== Mus musculus Fundc1 (FUN14 domain-containing protein 1) ==

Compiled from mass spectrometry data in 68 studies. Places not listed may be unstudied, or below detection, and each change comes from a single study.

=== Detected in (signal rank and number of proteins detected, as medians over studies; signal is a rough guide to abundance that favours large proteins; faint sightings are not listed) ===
  liver-recruited macrophages | #1400 of 4600 (1 study)
  cardiomyocytes | #2200 of 5500 (1 study)
  brain endothelial cells | #2500 of 6400 (2 studies, 2000 to 3000)
  heart left ventricle | #2100 of 3200 (2 studies, 1400 to 2800)
  corpus callosum | #2800 of 5100 (2 studies, 2400 to 3200)
  mixed forebrain culture | #2300 of 3300 (1 study)
  primary neurons | #3900 of 9200 (1 study)
  spinal cord macrophages | #3700 of 8400 (1 study)
  brown adipose tissue | #3200 of 6100 (3 studies, 2700 to 3900)
  dorsal root ganglion | #3800 of 8800 (2 studies, 2400 to 5200)
  heart | #2900 of 4900 (5 studies, 1600 to 3800)
  hippocampus | #3300 of 6600 (4 studies, 2600 to 4100)
  kidney | #3700 of 7400 (3 studies, 2600 to 4000)
  Hepa 1-6 cells | #3400 of 6100 (2 studies, 1400 to 5400)
  brain | #3500 of 6300 (10 studies, middle half 2900 to 4900)
  pancreas | #3900 of 7900 (1 study)
  colon epithelial cells | #3000 of 4700 (1 study)
  microglia | #3900 of 7400 (3 studies, 3800 to 6100)
  retina | #3800 of 6700 (4 studies, 2300 to 4200)
  left atrium | #3500 of 5500 (1 study)
  cerebellum | #3800 of 6600 (3 studies, 3400 to 4100)
  liver | #4100 of 7300 (3 studies, 4100 to 5100)
  right atrium | #3600 of 5500 (1 study)
  neural retina | #3600 of 5300 (1 study)
  lung | #4500 of 7900 (2 studies, 3400 to 5700)
  CD8+ T cells | #4400 of 7500 (2 studies, 3900 to 5000)
  subcutaneous adipose tissue | #5000 of 8700 (1 study)
  visceral adipose tissue | #5200 of 8700 (1 study)
  pancreatic islets | #5400 of 8500 (2 studies)
  IMG microglial cells | #5300 of 8100 (1 study)

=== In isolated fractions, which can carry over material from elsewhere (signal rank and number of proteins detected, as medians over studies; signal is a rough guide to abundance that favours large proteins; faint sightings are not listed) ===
  bone marrow, membranes | #1600 of 8900 (1 study)

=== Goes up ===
  brain of C57BL/6J mice; 4 weeks vs 1 week of age: 2.8× (n=9)
  kidney of C57BL/6J mice; 4 weeks vs 1 week of age: 2× (n=10)
  mouse embryonic fibroblast (MEF) cells; osmotic stress (sucrose 450 mosm/L, 24 h) vs control medium, both Bpgm knockdown: 2× (n=5)

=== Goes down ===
  primary B cells from mouse lymph nodes; MYCi361 vs untreated, both activated: 1.7× (n=3)
  B cells purified from lymph nodes of adult C57BL/6 mice; anti-IgM (40 h) vs naive: 1.7× (n=3)
  B cells purified from lymph nodes of adult C57BL/6 mice; anti-IgM + anti-CD40 + IL-4 (40 h) vs naive: 1.7× (n=3)
  EpCAM+ colonic epithelial cells sorted from distal colon of C57BL/6 mice; wild-type C. rodentium-attached cells (6 dpi) vs uninfected: 1.9× (n=3)
  in vitro activated cytotoxic T lymphocytes from mouse, maintained in IL-2; Usp30 knockout vs wild type, IL-2 maintained: 2.1× (n=4)
  in vitro activated cytotoxic T lymphocytes from mouse, maintained in IL-2; Usp30 knockout vs wild type, both restimulated with anti-CD3 for 4.5 h: 1.9× (n=4)
  in vitro activated cytotoxic T lymphocytes from mouse, maintained in IL-2; Usp30 knockout vs wild type, both restimulated with anti-CD3 for 4.5 h plus cycloheximide: 2.3× (n=4)
  immortalized adult-derived mouse microglial (IMG) cells; LPS (24 h) vs untreated, in wild type cells: 1.8× (n=3)
  immortalized adult-derived mouse microglial (IMG) cells; LPS (24 h) vs untreated, in Kdm5b knockout cells: 1.7× (n=3)
  kidney of adult male C57Bl6 mice; 30% caloric restriction vs ad libitum feeding, both with vehicle: quantified only in ad libitum (n=5)
  kidney of mice with hepatocyte-specific Uox deletion and control mice; liver-specific Uox knockout vs control: 1.6× (n=6)
  mouse macrophages in culture; Neisseria OMVs (50 µg/mL, 24 h) vs PBS: 1.7× (n=3)
  pancreas of mice; cerulein-induced acute pancreatitis vs sham: 1.7× (n=6)

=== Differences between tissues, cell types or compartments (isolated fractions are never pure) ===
  mouse neural stem cells; nucleus vs whole cell input: 3.2× higher (n=4)

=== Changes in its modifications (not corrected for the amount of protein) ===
  S13 phosphorylation (Q9DB70): mouse Ba/F3 pro-B cells expressing JAK2; ruxolitinib and EPO vs EPO alone, wild-type JAK2: 1.6× higher (n=4)